== TCDM_04644 – Phosphotransferase, Trypanosoma cruzi ==

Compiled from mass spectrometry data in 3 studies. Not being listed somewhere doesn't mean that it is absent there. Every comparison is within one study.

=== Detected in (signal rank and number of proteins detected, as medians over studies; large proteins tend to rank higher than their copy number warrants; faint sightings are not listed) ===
cultured cells  rank 31 of 3200 (3 studies, 22 to 950)
cultured cells (Trypanosoma cruzi with Rattus norvegicus)  rank 210 of 3100 (1 study)

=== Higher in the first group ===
cell-derived trypomastigotes vs epimastigotes — Trypanosoma cruzi Sylvio X10 cell culture-derived trypomastigotes from infected H9-C2 cardiomyocyte cultures vs Trypanosoma cruzi Sylvio X10 epimastigotes from axenic culture — 1.3x (n=4)

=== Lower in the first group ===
amastigotes vs epimastigotes — Trypanosoma cruzi Sylvio X10 amastigotes purified from infected H9-C2 cardiomyocyte cultures vs Trypanosoma cruzi Sylvio X10 epimastigotes from axenic culture — 2.6x (n=4)